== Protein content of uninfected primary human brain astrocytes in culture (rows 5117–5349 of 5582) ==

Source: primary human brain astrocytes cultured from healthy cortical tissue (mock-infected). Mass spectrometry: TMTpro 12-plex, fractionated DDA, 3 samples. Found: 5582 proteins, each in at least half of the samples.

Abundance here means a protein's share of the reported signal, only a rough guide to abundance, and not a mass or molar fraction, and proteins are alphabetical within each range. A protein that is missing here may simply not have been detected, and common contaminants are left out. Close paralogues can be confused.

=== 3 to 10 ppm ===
Gene,Name
ACP6,Lysophosphatidic acid phosphatase type 6
ADCY6,Adenylate cyclase type 6
ADD2,Beta-adducin
AGO3,Protein argonaute-3
AMPH,Amphiphysin
ANGPT1,Angiopoietin-1
ANKHD1,Ankyrin repeat and KH domain-containing protein 1
ANKRD13A,Ankyrin repeat domain-containing protein 13A
ARHGAP5,Rho GTPase-activating protein 5
ARHGEF18,Rho guanine nucleotide exchange factor 18
ARMH3,Armadillo-like helical domain-containing protein 3
ASPSCR1,Tether containing UBX domain for GLUT4
ATG5,Autophagy protein 5
ATP9B,Probable phospholipid-transporting ATPase IIB
ATXN1,Ataxin-1
B4GAT1,"Beta-1,4-glucuronyltransferase 1"
BAZ1A,Bromodomain adjacent to zinc finger domain protein 1A
BCAS3,BCAS3 microtubule associated cell migration factor
C17orf75,Protein Njmu-R1
C2orf49,Ashwin
C6orf120,UPF0669 protein C6orf120
C6orf47,Uncharacterized protein C6orf47
CCDC150,Coiled-coil domain-containing protein 150
CD99,CD99 antigen
CDC42EP2,Cdc42 effector protein 2
CDKN2A,Cyclin-dependent kinase inhibitor 2A
CIB1,Calcium and integrin-binding protein 1
CIC,Protein capicua homolog
CLDN1,Claudin-1
CMPK2,"UMP-CMP kinase 2, mitochondrial"
COL2A1,Collagen alpha-1(II) chain
CRABP2,Cellular retinoic acid-binding protein 2
CSF1,Macrophage colony-stimulating factor 1
CWC27,Spliceosome-associated protein CWC27 homolog
CYFIP2,Cytoplasmic FMR1-interacting protein 2
D2HGDH,"D-2-hydroxyglutarate dehydrogenase, mitochondrial"
DCBLD1,"Discoidin, CUB and LCCL domain-containing protein 1"
DCHS1,Protocadherin-16
DCP1A,mRNA-decapping enzyme 1A
DDX49,Probable ATP-dependent RNA helicase DDX49
DENND2B,DENN domain-containing protein 2B
DMXL1,DmX-like protein 1
DNAJC6,Auxilin
EIPR1,EARP and GARP complex-interacting protein 1
ENY2,Transcription and mRNA export factor ENY2
EPB41L1,Band 4.1-like protein 1
FDX2,"Ferredoxin-2, mitochondrial"
GAB1,GRB2-associated-binding protein 1
GALNT3,Polypeptide N-acetylgalactosaminyltransferase 3
GET4,Golgi to ER traffic protein 4 homolog
GPN1,GPN-loop GTPase 1
GSK3A,Glycogen synthase kinase-3 alpha
HDDC2,5'-deoxynucleotidase HDDC2
HEATR5B,HEAT repeat-containing protein 5B
HELZ,Probable helicase with zinc finger domain
HIRA,Protein HIRA
HLA-G,"HLA class I histocompatibility antigen, alpha chain G"
HPS6,BLOC-2 complex member HPS6
IFT122,Intraflagellar transport protein 122 homolog
IFT27,Intraflagellar transport protein 27 homolog
INTS10,Integrator complex subunit 10
IQGAP3,Ras GTPase-activating-like protein IQGAP3
JUND,Transcription factor JunD
KATNAL1,Katanin p60 ATPase-containing subunit A-like 1
KIF13A,Kinesin-like protein KIF13A
KIF1C,Kinesin-like protein KIF1C
KIF3B,Kinesin-like protein KIF3B
L1CAM,Neural cell adhesion molecule L1
LIMD1,LIM domain-containing protein 1
LIX1L,LIX1-like protein
LRRC8C,Volume-regulated anion channel subunit LRRC8C
LYSMD3,LysM and putative peptidoglycan-binding domain-containing protein 3
MAP7D3,MAP7 domain-containing protein 3
MAPK7,Mitogen-activated protein kinase 7
MAPKAPK3,MAP kinase-activated protein kinase 3
MBNL2,Muscleblind-like protein 2
MDGA1,MAM domain-containing glycosylphosphatidylinositol anchor protein 1
MEGF6,Multiple epidermal growth factor-like domains protein 6
MEX3C,RNA-binding E3 ubiquitin-protein ligase MEX3C
MFAP3,Microfibril-associated glycoprotein 3
MFSD5,Molybdate-anion transporter
MGARP,Protein MGARP
MINDY3,Ubiquitin carboxyl-terminal hydrolase MINDY-3
MPG,DNA-3-methyladenine glycosylase
MSL1,Male-specific lethal 1 homolog
MTFMT,"Methionyl-tRNA formyltransferase, mitochondrial"
MVB12A,Multivesicular body subunit 12A
NEK7,Serine/threonine-protein kinase Nek7
NOVA1,RNA-binding protein Nova-1
NT5DC1,5'-nucleotidase domain-containing protein 1
NUDT1,Oxidized purine nucleoside triphosphate hydrolase
NUDT16,U8 snoRNA-decapping enzyme
OSBPL11,Oxysterol-binding protein-related protein 11
PCDHB12,Protocadherin beta-12
PDCL3,Phosducin-like protein 3
PGAP4,GPI-N-acetylgalactosamine transferase PGAP4
PIGA,Phosphatidylinositol N-acetylglucosaminyltransferase subunit A
PKP1,Plakophilin-1
PLPP6,Polyisoprenoid diphosphate/phosphate phosphohydrolase PLPP6
PNPO,Pyridoxine-5'-phosphate oxidase
POLR2I,DNA-directed RNA polymerase II subunit RPB9
POLR3E,DNA-directed RNA polymerase III subunit RPC5
POLR3F,DNA-directed RNA polymerase III subunit RPC6
PPM1B,Protein phosphatase 1B
PTBP2,Polypyrimidine tract-binding protein 2
PTPN13,Tyrosine-protein phosphatase non-receptor type 13
PYCR3,Pyrroline-5-carboxylate reductase 3
RAB3B,Ras-related protein Rab-3B
RABEP2,Rab GTPase-binding effector protein 2
RAC3,Ras-related C3 botulinum toxin substrate 3
RAP2C,Ras-related protein Rap-2c
RBM45,RNA-binding protein 45
RGL2,Ral guanine nucleotide dissociation stimulator-like 2
RILPL1,RILP-like protein 1
RNF25,E3 ubiquitin-protein ligase RNF25
RNF31,E3 ubiquitin-protein ligase RNF31
RPP38,Ribonuclease P protein subunit p38
RUFY3,Protein RUFY3
SAMD4B,Protein Smaug homolog 2
SBF2,Myotubularin-related protein 13
SBNO1,Protein strawberry notch homolog 1
SEC61A2,Protein transport protein Sec61 subunit alpha isoform 2
SELENOI,Ethanolaminephosphotransferase 1
SERPINE2,Glia-derived nexin
SETDB1,Histone-lysine N-methyltransferase SETDB1
SGPP1,Sphingosine-1-phosphate phosphatase 1
SH3BGRL2,SH3 domain-binding glutamic acid-rich-like protein 2
SHPK,Sedoheptulokinase
SLC25A19,Mitochondrial thiamine pyrophosphate carrier
SLC25A23,Mitochondrial adenyl nucleotide antiporter SLC25A23
SLC25A51,Mitochondrial nicotinamide adenine dinucleotide transporter SLC25A51
SLC25A52,Mitochondrial nicotinamide adenine dinucleotide transporter SLC25A52
SLC49A4,Solute carrier family 49 member 4
SLC5A3,Sodium/myo-inositol cotransporter
SMAD2,Mothers against decapentaplegic homolog 2
SMG1,Serine/threonine-protein kinase SMG1
SORL1,Sortilin-related receptor
SOS2,Son of sevenless homolog 2
SPAG1,Sperm-associated antigen 1
SPAST,Spastin
SRCAP,Helicase SRCAP
SSH1,Protein phosphatase Slingshot homolog 1
STAG1,Cohesin subunit SA-1
STARD7,"StAR-related lipid transfer protein 7, mitochondrial"
STK26,Serine/threonine-protein kinase 26
SUFU,Suppressor of fused homolog
SYT11,Synaptotagmin-11
THSD4,Thrombospondin type-1 domain-containing protein 4
TK2,"Thymidine kinase 2, mitochondrial"
TRADD,Tumor necrosis factor receptor type 1-associated DEATH domain protein
TRIM14,Tripartite motif-containing protein 14
TRIM46,Tripartite motif-containing protein 46
TRMT1L,tRNA (guanine(27)-N(2))-dimethyltransferase
TTC38,Tetratricopeptide repeat protein 38
TTC39C,Tetratricopeptide repeat protein 39C
TUBB8,Tubulin beta-8 chain
UBAP1,Ubiquitin-associated protein 1
UBQLN4,Ubiquilin-4
ULBP3,UL16-binding protein 3
URB2,Unhealthy ribosome biogenesis protein 2 homolog
USP8,Ubiquitin carboxyl-terminal hydrolase 8
VPS41,Vacuolar protein sorting-associated protein 41 homolog
VPS50,Syndetin
WIPI1,WD repeat domain phosphoinositide-interacting protein 1
XPO4,Exportin-4
ZFX,Zinc finger X-chromosomal protein
ZNF330,Zinc finger protein 330
ZNF48,Zinc finger protein 48
ZNF850,Zinc finger protein 850

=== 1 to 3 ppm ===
Gene,Name
ACTR5,Actin-related protein 5
ANAPC5,Anaphase-promoting complex subunit 5
ARL5A,ADP-ribosylation factor-like protein 5A
ARL6,ADP-ribosylation factor-like protein 6
BCL7C,B-cell CLL/lymphoma 7 protein family member C
CCDC43,Coiled-coil domain-containing protein 43
CNTNAP3B,Contactin-associated protein-like 3B
CORO6,Coronin-6
DHFR,Dihydrofolate reductase
DHX8,ATP-dependent RNA helicase DHX8
ELP4,Elongator complex protein 4
FBXW11,F-box/WD repeat-containing protein 11
FER,Tyrosine-protein kinase Fer
FGD4,"FYVE, RhoGEF and PH domain-containing protein 4"
FLCN,Folliculin
FOSL2,Fos-related antigen 2
FOXO3,Forkhead box protein O3
FZD5,Frizzled-5
HOMER1,Homer protein homolog 1
IFT25,Intraflagellar transport protein 25 homolog
IQSEC2,IQ motif and SEC7 domain-containing protein 2
KATNA1,Katanin p60 ATPase-containing subunit A1
KHDC4,KH homology domain-containing protein 4
KLHL26,Kelch-like protein 26
LENG8,Leukocyte receptor cluster member 8
LGALS7,Galectin-7
LPIN1,Phosphatidate phosphatase LPIN1
LRP1B,Low-density lipoprotein receptor-related protein 1B
MACO1,Macoilin
METAP1D,"Methionine aminopeptidase 1D, mitochondrial"
METTL13,eEF1A lysine and N-terminal methyltransferase
MTM1,Myotubularin
NDE1,Nuclear distribution protein nudE homolog 1
NOCT,Nocturnin
NUDT4,Diphosphoinositol polyphosphate phosphohydrolase 2
PARP2,Poly [ADP-ribose] polymerase 2
PCM1,Pericentriolar material 1 protein
PITPNM1,Membrane-associated phosphatidylinositol transfer protein 1
POTEKP,Putative beta-actin-like protein 3
PRAG1,Inactive tyrosine-protein kinase PRAG1
PTCD1,"Pentatricopeptide repeat-containing protein 1, mitochondrial"
RAD9A,Cell cycle checkpoint control protein RAD9A
SAMD9L,Sterile alpha motif domain-containing protein 9-like
SERAC1,Protein SERAC1
SNX19,Sorting nexin-19
SPPL2B,Signal peptide peptidase-like 2B
TAF6L,TAF6-like RNA polymerase II p300/CBP-associated factor-associated factor 65 kDa subunit 6L
TBC1D2,TBC1 domain family member 2A
TECPR2,Tectonin beta-propeller repeat-containing protein 2
TENT4B,Terminal nucleotidyltransferase 4B
TEP1,Telomerase protein component 1
TLE5,TLE family member 5
TMEM67,Meckelin
TNFRSF6B,Tumor necrosis factor receptor superfamily member 6B
TRABD,TraB domain-containing protein
TRIM13,E3 ubiquitin-protein ligase TRIM13
TRIP13,Pachytene checkpoint protein 2 homolog
TRMT11,tRNA (guanine(10)-N(2))-methyltransferase TRMT11
TSKU,Tsukushi
WDR91,WD repeat-containing protein 91
ZFC3H1,Zinc finger C3H1 domain-containing protein
ZNF233,Zinc finger protein 233
ZNF598,E3 ubiquitin-protein ligase ZNF598
ZNF83,Zinc finger protein 83